Mus musculus Rab44, Ras-related protein Rab-44

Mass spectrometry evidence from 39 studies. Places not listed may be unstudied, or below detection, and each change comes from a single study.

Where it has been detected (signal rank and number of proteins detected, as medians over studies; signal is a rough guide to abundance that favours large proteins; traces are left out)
peritoneal mast cells  rank 120 of 4700 (1 study)
blood basophils  rank 150 of 3700 (1 study)
mast cells  rank 330 of 6600 (1 study)
bone marrow neutrophils  rank 310 of 4100 (2 studies, 270 to 350)
AML cells  rank 530 of 5600 (1 study)
lung neutrophils  rank 620 of 4200 (1 study)
femur  rank 1000 of 6200 (1 study)
pelvis  rank 1100 of 6100 (1 study)
bone marrow inflammatory monocytes  rank 1200 of 6700 (1 study)
forearm bone  rank 1200 of 6400 (1 study)
lineage-negative bone marrow cells  rank 980 of 4000 (1 study)
Hoxb8-derived neutrophils  rank 1100 of 3900 (1 study)
peritoneal exudate cells  rank 1200 of 4700 (1 study)
blood myeloid cells  rank 1400 of 6000 (1 study)
synovial fluid  rank 820 of 2000 (1 study)
monocytic MDSCs  rank 810 of 1900 (1 study)
bone marrow monocytes  rank 1300 of 4100 (1 study)
leukemia stem cells  rank 1700 of 6100 (2 studies, 1600 to 1700)
calvaria  rank 1500 of 4600 (1 study)
liver-recruited macrophages  rank 1500 of 4600 (1 study)
hematopoietic progenitor cells  rank 1900 of 6600 (1 study)
bone marrow  rank 1600 of 4400 (4 studies, 690 to 2600)
Hoxb8-FL cells  rank 1300 of 2600 (1 study)
Ba/F3 cells  rank 1800 of 4900 (3 studies, 950 to 2100)
blood progenitor cells  rank 2600 of 8300 (1 study)
Hoxb8 progenitor cells  rank 2100 of 4800 (1 study)
alveolar macrophages  rank 2200 of 4000 (1 study)
cytotoxic T cells  rank 2900 of 6800 (2 studies, 2900 to 3000)
bone marrow-derived dendritic cells  rank 2100 of 3200 (1 study)
spinal cord macrophages  rank 3400 of 8400 (1 study)
spleen  rank 4300 of 8800 (2 studies, 4100 to 4600)
lung  rank 5300 of 8000 (2 studies, 4800 to 5900)

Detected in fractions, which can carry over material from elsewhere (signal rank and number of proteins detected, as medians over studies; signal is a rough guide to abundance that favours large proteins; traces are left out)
bone marrow neutrophils, neutrophil extracellular traps  rank 730 of 4600 (1 study)
bone marrow, membranes  rank 1200 of 8500 (1 study)
bone marrow neutrophils, neutrophil extracellular traps (Mus musculus with SFTS virus)  rank 1200 of 4200 (1 study)

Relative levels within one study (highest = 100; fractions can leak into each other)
bone marrow 100, lung 21, spleen 21, subcutaneous white adipose tissue 18, down to gonadal adipose tissue 10

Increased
decellularized extracellular matrix of colon from mice | DSS colitis day 10 vs healthy | 4.7x (n=5)
neutrophils differentiated from mouse Hoxb8 cells for 4 days vs mouse Hoxb8 cell-derived progenitors, before differentiation | day 4 neutrophils vs day 0 progenitors, control cells | 3x (n=3)
purified monocytic myeloid-derived suppressor cells differentiated ex vivo from bone marrow of C57BL/6 mice vs ex vivo differentiated bone marrow-derived myeloid cells of C57BL/6 mice cultured in B16F0-MCSF conditioned medium | monocytic MDSC vs TAM | 2.4x (n=3)

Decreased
FACS-sorted blood progenitor cells from mice | GATA-2 -77 enhancer mutant vs wild type | 2.9x (n=3)
cytoplasmic fraction of bone marrow cells from INR leukemic mice co-cultured with bone marrow endothelial cells | Compound 27 Elovl1 inhibitor (5 days) vs vehicle | 2.4x (n=3)
membrane fraction of bone marrow cells from INR leukemic mice co-cultured with bone marrow endothelial cells | Compound 27 Elovl1 inhibitor (7 days) vs vehicle | 3x (n=3)

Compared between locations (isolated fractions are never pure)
Mus musculus | sorted mast cells vs total peritoneal exudate cells | 30x higher (n=6)

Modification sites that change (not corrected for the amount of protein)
S391 phosphorylation (Q8CB87): mouse Ba/F3 pro-B cells expressing JAK2 | JAK2 V617F vs wild-type JAK2, both untreated | 3.3x lower (n=4)
S395 phosphorylation (Q8CB87): mouse Ba/F3 pro-B cells expressing JAK2 | JAK2 V617F vs wild-type JAK2, both untreated | 4.9x lower (n=4)
S400 phosphorylation (Q8CB87): mouse Ba/F3 pro-B cells expressing JAK2 | JAK2 V617F vs wild-type JAK2, both untreated | quantified only in WT untreated (n=4)
S422 phosphorylation (Q8CB87): mouse Ba/F3 cells expressing FLT3-ITD with the insertion in the tyrosine kinase domain | quizartinib (24 h) vs untreated | 2.5x higher (n=4)
S436 phosphorylation (Q8CB87): mouse Ba/F3 pro-B cells expressing JAK2 | JAK2 V617F vs wild-type JAK2, both untreated | 2.7x lower (n=4)
S436 phosphorylation (Q8CB87): mouse Ba/F3 pro-B cells expressing JAK2 | EPO vs untreated, wild-type JAK2 | 1.6x lower (n=4)
S436 phosphorylation (Q8CB87): mouse Ba/F3 pro-B cells expressing JAK2 V617F | Ybx1 shRNA knockdown vs non-targeting shRNA | 1.5x higher (n=4)
S469 phosphorylation (Q8CB87): mouse Ba/F3 pro-B cells expressing JAK2 | JAK2 V617F vs wild-type JAK2, both untreated | 2x lower (n=4)
S469 phosphorylation (Q8CB87): mouse Ba/F3 pro-B cells expressing JAK2 | ruxolitinib and EPO vs EPO alone, wild-type JAK2 | 1.7x lower (n=4)
S469 phosphorylation (Q8CB87): mouse Ba/F3 pro-B cells expressing JAK2 V617F | Ybx1 shRNA knockdown vs non-targeting shRNA | 1.8x higher (n=4)
S516 phosphorylation (Q8CB87): mouse Ba/F3 pro-B cells expressing JAK2 | ruxolitinib and EPO vs EPO alone, wild-type JAK2 | 2.8x higher (n=4)
S520 phosphorylation (Q8CB87): mouse Ba/F3 pro-B cells expressing JAK2 | ruxolitinib and EPO vs EPO alone, wild-type JAK2 | 3.4x higher (n=4)
S520 phosphorylation (Q8CB87): mouse Ba/F3 pro-B cells expressing JAK2 V617F | Ybx1 shRNA knockdown vs non-targeting shRNA | 1.6x higher (n=4)
S580 and/or S583 phosphorylation (Q8CB87): mouse Ba/F3 pro-B cells expressing JAK2 | JAK2 V617F vs wild-type JAK2, both untreated | quantified only in WT untreated (n=4)
S580 and/or S583 phosphorylation (Q8CB87): mouse Ba/F3 pro-B cells expressing JAK2 | EPO vs untreated, wild-type JAK2 | 2.7x lower (n=4)
S580 and/or S583 phosphorylation (Q8CB87): mouse Ba/F3 pro-B cells expressing JAK2 | ruxolitinib and EPO vs EPO alone, wild-type JAK2 | 2.3x higher (n=4)
S651 phosphorylation (Q8CB87): mouse Ba/F3 pro-B cells expressing JAK2 | JAK2 V617F vs wild-type JAK2, both untreated | 3.3x lower (n=4)
S769 phosphorylation (Q8CB87): mouse Ba/F3 pro-B cells expressing JAK2 | JAK2 V617F vs wild-type JAK2, both untreated | 1.6x lower (n=4)
S769 phosphorylation (Q8CB87): mouse Ba/F3 pro-B cells expressing JAK2 | ruxolitinib and EPO vs EPO alone, wild-type JAK2 | 1.7x higher (n=4)
T404 phosphorylation (Q8CB87): mouse Ba/F3 pro-B cells expressing JAK2 | JAK2 V617F vs wild-type JAK2, both untreated | quantified only in WT untreated (n=4)
T404 phosphorylation (Q8CB87): mouse Ba/F3 pro-B cells expressing JAK2 | EPO vs untreated, wild-type JAK2 | quantified only in WT untreated (n=4)
T404 phosphorylation (Q8CB87): mouse Ba/F3 pro-B cells expressing JAK2 | ruxolitinib and EPO vs EPO alone, wild-type JAK2 | quantified only in WT RUX+EPO (n=4)
T530 phosphorylation (Q8CB87): mouse Ba/F3 pro-B cells expressing JAK2 | EPO vs untreated, wild-type JAK2 | quantified only in WT EPO (n=4)
T530 phosphorylation (Q8CB87): mouse Ba/F3 pro-B cells expressing JAK2 V617F | Ybx1 shRNA knockdown vs non-targeting shRNA | 3.2x higher (n=4)